== RHTO_01311, Hydroxyacid-oxoacid transhydrogenase, Rhodotorula toruloides ==

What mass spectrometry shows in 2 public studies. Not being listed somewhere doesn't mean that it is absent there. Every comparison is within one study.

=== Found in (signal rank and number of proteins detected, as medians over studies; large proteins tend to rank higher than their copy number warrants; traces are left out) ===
- cultured cells  #960 of 3000 (2 studies, 840 to 1100)

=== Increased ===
- 120 h stationary phase vs 48 h exponential phase — Rhodotorula toruloides cells grown on xylose in batch bioreactors — 1.7x (n=3)
- 168 h late stationary phase vs 48 h exponential phase — Rhodotorula toruloides cells grown on xylose in batch bioreactors — 1.5x (n=3)